**cebp-1 (CCAAT/enhancer-binding protein homolog 1), Caenorhabditis elegans [Q18909]**

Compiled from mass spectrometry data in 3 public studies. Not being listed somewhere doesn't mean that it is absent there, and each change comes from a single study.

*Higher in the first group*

- UV-B (60 mJ/cm2, 6 h) vs mock treatment — whole L1 larvae of Caenorhabditis elegans (wild type N2) — 16-fold (n=5)
- UV-B (60 mJ/cm2, 6 h) vs mock treatment — whole L1 larvae of Caenorhabditis elegans lin-52(n771) mutants — 13-fold (n=5)
- day 6 vs day 0, wild type — insoluble protein aggregates from Caenorhabditis elegans — quantified only in wt D6 (n=3)
- day 15 vs day 1 of adulthood, wild type — whole adult C. elegans worms — 1.9-fold (n=4)